## Hck – Tyrosine-protein kinase HCK in Mus musculus

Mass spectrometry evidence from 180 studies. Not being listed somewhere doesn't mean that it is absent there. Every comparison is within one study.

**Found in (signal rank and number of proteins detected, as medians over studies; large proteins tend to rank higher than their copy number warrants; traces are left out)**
  blood myeloid cells	#330 of 6000 (1 study)
  Hoxb8-derived neutrophils	#380 of 3900 (1 study)
  spinal cord macrophages	#610 of 8400 (1 study)
  bone marrow neutrophils	#440 of 4000 (3 studies, 260 to 630)
  splenic red pulp macrophages	#760 of 6400 (1 study)
  colon tuft cells	#320 of 830 (1 study)
  lung neutrophils	#770 of 4000 (2 studies, 340 to 1200)
  bone marrow	#960 of 6200 (3 studies, 610 to 1500)
  RAW264.7 cells	#960 of 5100 (4 studies, 890 to 2100)
  liver-recruited macrophages	#940 of 4600 (1 study)
  monocytic MDSCs	#650 of 1900 (1 study)
  bone marrow-derived macrophages	#1000 of 4300 (12 studies, middle half 920 to 1100)
  preosteoclasts	#1100 of 5600 (1 study)
  alveolar macrophages	#980 of 4000 (1 study)
  bone marrow monocytes	#1000 of 4100 (1 study)
  dorsal root ganglion macrophages	#690 of 1900 (1 study)
  synovial fluid	#740 of 2000 (1 study)
  nucleus pulposus	#1200 of 4300 (1 study)
  lineage-negative bone marrow cells	#1200 of 4000 (1 study)
  kidney abscess (Mus musculus with Staphylococcus aureus)	#850 of 2100 (1 study)
  cultured microglia	#1600 of 7000 (1 study)
  marginal zone B cells	#1300 of 4900 (1 study)
  splenic marginal zone B cells	#1300 of 4900 (1 study)
  cecal submucosal edema	#870 of 2100 (1 study)
  MutuDC cells	#1600 of 6400 (1 study)
  spleen	#1600 of 6300 (12 studies, middle half 1200 to 1700)
  microglia	#1500 of 6000 (9 studies, middle half 1300 to 1900)
  spleen B cells	#1700 of 5900 (2 studies, 1100 to 2300)
  bone marrow-derived dendritic cells (Mus musculus with Murine coronavirus)	#1200 of 2600 (1 study)
  RAW264.7 cells (Mus musculus with Streptococcus suis)	#1300 of 2800 (1 study)
  Hoxb8 progenitor cells	#1700 of 4800 (1 study)
  CGR8 cells	#1900 of 6000 (1 study)
  lung	#1900 of 5800 (17 studies, middle half 1600 to 2600)
  bone marrow-derived dendritic cells	#1400 of 2900 (2 studies, 1300 to 1500)
  macrophages	#1900 of 5500 (2 studies)
  dorsal root ganglion	#2500 of 8800 (2 studies, 1300 to 3700)
  immortalized bone marrow-derived macrophages	#1800 of 3900 (4 studies, 1200 to 3200)
  Th2 cells	#2400 of 7100 (1 study)
  hematopoietic progenitor cells	#2300 of 6600 (1 study)
  B cells	#2000 of 4700 (2 studies, 1600 to 2400)
  bone marrow-derived macrophages (Mus musculus with Mycobacterium avium)	#1300 of 2100 (1 study)
  forearm bone	#2300 of 6400 (1 study)
  sciatic nerve	#2400 of 6800 (2 studies, 730 to 4100)
  bone marrow inflammatory monocytes	#2400 of 6700 (1 study)
  calvaria	#2000 of 4600 (1 study)
  pelvis	#2400 of 6100 (1 study)
  small intestine epithelium	#2100 of 4900 (1 study)
  lung tumor	#2300 of 5500 (1 study)
  Hoxb8-derived macrophages	#2100 of 4300 (1 study)
  femur	#2500 of 6200 (1 study)
  pluripotent stem cells	#2800 of 7000 (1 study)
  cortical GFP-negative cells	#2100 of 3900 (2 studies, 2000 to 2300)
  peritoneal macrophages	#2800 of 6800 (1 study)
  brain endothelial cells	#3000 of 7200 (1 study)
  hippocampal graft (Homo sapiens with Mus musculus)	#3100 of 7600 (1 study)
  J774A.1 cells	#2800 of 5900 (1 study)
  peritoneal exudate cells	#2500 of 4700 (1 study)
  immortalized macrophages	#2700 of 4900 (1 study)
  heart	#3000 of 6000 (2 studies, 2700 to 3300)
  brain	#3200 of 6900 (4 studies, 1500 to 4700)
  liver	#3200 of 6500 (16 studies, middle half 2300 to 4100)
  embryonic stem cells	#3200 of 5900 (10 studies, middle half 2300 to 3700)
  intestine	#3600 of 7800 (2 studies, 3300 to 4000)
  neuroblastoma tumor	#3800 of 8200 (2 studies, 3300 to 4300)
  thymus	#3700 of 7900 (2 studies, 3400 to 4000)
  gonadal white adipocytes	#3700 of 7600 (1 study)
  AML cells	#3200 of 5600 (1 study)
  peritoneal mast cells	#2900 of 4700 (1 study)
  pericytes	#3100 of 5000 (1 study)
  kidney	#4300 of 9400 (2 studies, 2100 to 6500)
  NIH-3T3 cells	#3500 of 6200 (2 studies, 3000 to 4100)
  subcutaneous white adipose tissue	#3800 of 7100 (2 studies, 3500 to 4000)
  IMG microglial cells	#4000 of 7800 (2 studies, 2600 to 5400)
  testis	#4600 of 9500 (2 studies, 3100 to 6100)
  astrocytes	#3900 of 6800 (2 studies, 3600 to 4200)
  adipose tissue	#3900 of 6500 (1 study)
  fibroblasts	#4400 of 7900 (1 study)
  embryonic fibroblasts	#4200 of 7200 (4 studies, 1400 to 5300)
  colon	#4500 of 8200 (4 studies, 1500 to 6300)
  glomeruli	#4900 of 9700 (1 study)
  forebrain	#4700 of 7600 (1 study)
  small intestine	#4500 of 6900 (1 study)
  liver sinusoidal endothelial cells	#4500 of 6500 (1 study)
  gonadal adipose tissue	#4500 of 6400 (1 study)

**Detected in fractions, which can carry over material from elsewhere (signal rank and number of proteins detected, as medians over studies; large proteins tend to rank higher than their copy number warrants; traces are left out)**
  RAW264.7 cells, phagosomes	#100 of 2800 (1 study)
  bone marrow-derived dendritic cells, phagosomes	#180 of 2300 (1 study)
  splenic dendritic cells, plasma membrane	#150 of 1400 (1 study)
  bone marrow-derived macrophages, phagosomes	#220 of 2100 (1 study)
  spleen, integral membranes	#250 of 2200 (1 study)
  bone marrow neutrophils, neutrophil extracellular traps	#520 of 4600 (1 study)
  bone marrow neutrophils, neutrophil extracellular traps (Mus musculus with SFTS virus)	#610 of 4200 (1 study)
  bone marrow, membranes	#880 of 8500 (1 study)
  lung, integral membranes	#490 of 2200 (1 study)
  hippocampus, synaptosomes	#1200 of 8100 (1 study)
  brain microvessels, microvascular fragments	#1400 of 9100 (1 study)
  bone marrow, cytoplasm	#1400 of 7300 (1 study)
  striatum, synaptosomes	#1500 of 7800 (1 study)
  cerebral cortex, synaptosomes	#1700 of 8100 (1 study)
  hippocampus, cytosol	#2300 of 7800 (1 study)

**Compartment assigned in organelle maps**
  plasma membrane	E14TG2a cells

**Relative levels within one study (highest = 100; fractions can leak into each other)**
  cultured microglia 100, microglia 60
  spleen 100, bone marrow 89, lung 32, subcutaneous white adipose tissue 19, down to brain 5
  sciatic nerve 100, dorsal spinal cord 84, dorsal root ganglion 46, paw skin 17

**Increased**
  MYCi361 vs untreated, both activated [primary B cells from mouse lymph nodes]: 2.5x (n=3)
  TLR9 ligand added vs none, in wild-type B cells stimulated with anti-IgM and anti-CD40 [splenic CD23+ B cells from mice, purified and stimulated in vitro]: 3x (n=4)
  TLR9 ligand added vs none, in Rock1 knockout B cells stimulated with anti-IgM and anti-CD40 [splenic CD23+ B cells from mice, purified and stimulated in vitro]: 2.8x (n=4)
  Compound 27 Elovl1 inhibitor (5 days) vs vehicle [cytoplasmic fraction of bone marrow cells from INR leukemic mice co-cultured with bone marrow endothelial cells]: 6.5x (n=3)
  Compound 27 Elovl1 inhibitor (7 days) vs vehicle [membrane fraction of bone marrow cells from INR leukemic mice co-cultured with bone marrow endothelial cells]: 2.3x (n=3)
  LPS (24 h) vs untreated, wild type [bone marrow-derived macrophages from mice]: 5.4x (n=3)
  LPS (48 h) vs untreated, wild type [bone marrow-derived macrophages from mice]: 5.1x (n=3)
  LPS (10 ng/ml, 24 h) vs untreated [bone marrow-derived macrophages differentiated in vitro with M-CSF from C57BL/6J mice]: 2.5x (n=4)
  DSS colitis day 10 vs healthy [decellularized extracellular matrix of colon from mice]: 2.3x (n=5)
  day 4 neutrophils vs day 0 progenitors, control cells [neutrophils differentiated from mouse Hoxb8 cells for 4 days vs mouse Hoxb8 cell-derived progenitors, before differentiation]: 7.1x (n=3)
  LPS (24 h) vs untreated, in wild type cells [immortalized adult-derived mouse microglial (IMG) cells]: 5.7x (n=3)
  LPS (24 h) vs untreated, in Kdm5b knockout cells [immortalized adult-derived mouse microglial (IMG) cells]: 5.2x (n=3)
  LPS (12 h) vs untreated [immortalised bone marrow-derived macrophages (iBMDM) from mice, control sgRNA]: 1.5x (n=4)
  Pam3CSK4 (100 ng/mL, 6 h) vs untreated [immortalized bone-marrow-derived macrophages from mice]: 2.2x (n=3)
  extracellular Kdo2-lipid A (1 ng/mL, 24 h) vs untreated [immortalized bone-marrow-derived macrophages from mice]: 2.4x (n=3)
  transfected Kdo2-lipid A (1 ng/mL, 24 h) vs untreated [immortalized bone-marrow-derived macrophages from mice]: 1.8x (n=3)
  Pam3CSK4 priming then transfected Kdo2-lipid A vs untreated [immortalized bone-marrow-derived macrophages from mice]: 2.5x (n=3)
  LPS (24 h) vs untreated [immortalized mouse macrophages (wild type)]: 3x (n=3)
  LPS (24 h) vs untreated, in MARCKS knockout cells [immortalized mouse macrophages with CRISPR MARCKS knockout]: 2.8x (n=3)
  liver-specific Uox knockout vs control [kidney of mice with hepatocyte-specific Uox deletion and control mice]: 2.7x (n=6)
  Slc6a6 (TauT) knockout vs wild type [Lin-negative leukemia stem cells sorted from spleens of leukemic mice]: 3.7x (n=5)
  CDAHFD vs regular chow [liver of mice]: 2x (n=6)
  advanced NASH (fibrotic) vs normal [liver of mice]: 4.8x (n=8)
  Neisseria OMVs (50 µg/mL, 24 h) vs PBS [mouse macrophages in culture]: 2.7x (n=3)
  LPS (100 ng/ml, 24 h) vs untrained [macrophages differentiated in culture from mouse Hoxb8 progenitors with M-CSF]: 2.7x (n=4)
  poly(I:C) (10 µg/ml, 24 h) vs untrained [macrophages differentiated in culture from mouse Hoxb8 progenitors with M-CSF]: 2.4x (n=4)
  monocytic MDSC vs TAM [purified monocytic myeloid-derived suppressor cells differentiated ex vivo from bone marrow of C57BL/6 mice vs ex vivo differentiated bone marrow-derived myeloid cells of C57BL/6 mice cultured in B16F0-MCSF conditioned medium]: 2.5x (n=3)
  CpG vs mock [MutuDC dendritic cell line from mouse]: 2.5x (n=3)
  cerulein-induced acute pancreatitis vs sham [pancreas of mice]: 1.8x (n=6)
  siRNA knockdown vs negative control siRNA [cultured NG2-positive pericytes from mouse skin]: 1.7x (n=3)
  IFN-γ and LPS (24 h) vs untreated [mouse RAW264.7 macrophage cell line]: 2.2x (n=3, technical repeats)
  IFN-γ activation vs resting [phagosomes isolated from RAW264.7 mouse macrophages]: 2.7x (n=3)
  LPS vs untreated, in ROSA control knockout cells [RAW264.7-Dox-Cas9 mouse macrophage cells with Cas9 induced by doxycycline]: 2.5x (n=3)
  Pkp2 conditional knockout vs control [right ventricle of mice]: 1.9x (n=5)
  imiquimod with vehicle gel vs vehicle gel only [back skin of adult mice]: 5.8x (n=6)
  4 weeks vs 1 week of age [spleen of C57BL/6J mice]: 2.6x (n=10)

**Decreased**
  smooth muscle Srf knockout vs Cre-negative control [whole aorta of Srf-floxed mice treated with tamoxifen]: 2.5x (n=6)
  LPS + IL-4 stimulation vs naive [primary B cells from mouse lymph nodes, activated in culture]: 5.7x (n=3)
  activated vs naive [primary B cells from mouse lymph nodes]: 16x (n=3)
  LPS and IL-4 (24 h) vs naive [CD19+ B cells sorted from lymph nodes of adult C57BL/6 mice]: 3.9x (n=3)
  anti-CD40 (40 h) vs naive [B cells purified from lymph nodes of adult C57BL/6 mice]: 1.9x (n=3)
  anti-CD40 + IL-4 (40 h) vs naive [B cells purified from lymph nodes of adult C57BL/6 mice]: 13x (n=3)
  anti-IgM (40 h) vs naive [B cells purified from lymph nodes of adult C57BL/6 mice]: 14x (n=3)
  anti-IgM + anti-CD40 (40 h) vs naive [B cells purified from lymph nodes of adult C57BL/6 mice]: 14x (n=3); this study has 2 more such comparisons
  CYLD-deficient vs wild-type, day 3 of reprogramming [mouse embryonic fibroblasts and early iPSC colonies during reprogramming with Yamanaka factors]: 1.8x (n=3)
  CYLD-deficient vs wild-type, day 4 of reprogramming [mouse embryonic fibroblasts and early iPSC colonies during reprogramming with Yamanaka factors]: 2.2x (n=3)
  2i + LIF medium vs serum + LIF medium [46C mouse embryonic stem cells]: 1.6x (n=2)
  48 h vs 0 h [mouse embryonic stem cell-derived gastruloids]: quantified only in 0 h (n=3)
  72 h vs 0 h [mouse embryonic stem cell-derived gastruloids]: quantified only in 0 h (n=3)
  96 h vs 0 h [mouse embryonic stem cell-derived gastruloids]: quantified only in 0 h (n=3)
  120 h vs 0 h [mouse embryonic stem cell-derived gastruloids]: quantified only in 0 h (n=3)
  interleukin-4 (24 h) vs untreated, in wild type cells [immortalized adult-derived mouse microglial (IMG) cells]: 1.7x (n=3)
  interleukin-4 (24 h) vs untreated, in Kdm5b knockout cells [immortalized adult-derived mouse microglial (IMG) cells]: 1.6x (n=3)
  extracellular lipid IVa vs extracellular Kdo2-lipid A (1 ng/mL, 24 h) [immortalized bone-marrow-derived macrophages from mice]: 2.1x (n=3)
  high-fat diet-induced obesity vs chow-fed control [inguinal white adipose tissue of adult male C57BL/6J mice]: quantified only in chow control (n=5)
  4 weeks vs 1 week of age [liver of C57BL/6J mice]: 1.9x (n=10)
  APP NL-G-F knock-in vs wild type, 12 months old [CD11b-positive microglia isolated from cerebrum of mice]: 1.9x (n=3)
  cligosiban vs vehicle gel, both with imiquimod [back skin of adult mice]: 1.6x (n=6)
  zygotene vs leptotene spermatocytes [sorted male germ cells from mouse testis]: quantified only in Leptotene (n=3)

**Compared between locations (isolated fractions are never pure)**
  CD11b-high vs CD11b-low precursors, both from control mice [Mus musculus bone marrow monocytes]: 1.6x higher (n=4)
  FnBPA5-positive vs FnBPA5-negative regions [Salmonella-infected cecal mucosa of adult C57BL/6 mice, laser-capture microdissected, day 3 after infection]: 6.7x higher (n=4)
  GFP-positive interneurons vs GFP-negative cells, both sham [Mus musculus]: 2x lower (n=6)
  dorsal spinal cord vs dorsal root ganglia [Mus musculus]: 1.8x higher (n=6)
  kidney vs brain [Mus musculus]: 1.8x lower (n=2)
  abscess vs cortex, 4 days post infection [Mus musculus]: quantified only in Abscess 4 dpi (n=3)
  liver vs brain [Mus musculus]: 2.2x lower (n=2)
  lung vs kidney [Mus musculus]: quantified only in lung (n=3)
  lung vs liver, ZT7 [Mus musculus nuclear extract]: 5.4x higher (n=3)
  lung vs liver, ZT10 [Mus musculus nuclear extract]: 7.1x higher (n=3)
  pDC vs cDC1 [Mus musculus]: 3x lower (n=4)
  pDC vs cDC2 [Mus musculus]: 3.1x lower (n=4)
  thymus vs spleen [Mus musculus]: quantified only in spleen (n=3)

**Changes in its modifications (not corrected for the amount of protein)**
  S34 phosphorylation (P08103): HBSS starvation (1 h) vs fed DMEM, in ULK1-re-expressing cells [ULK1/ULK2 double knockout mouse embryonic fibroblasts]: 1.9x higher (n=5)
  Y50 phosphorylation (P08103): 4OHT induction of cRAF-ErT2 (2 h) vs non-induced, both with DMSO [Erk1-knockout, Erk2-null mouse embryonic stem cells expressing analogue-sensitive Erk2 Q103A and inducible cRAF-ErT2]: 1.5x lower (n=3)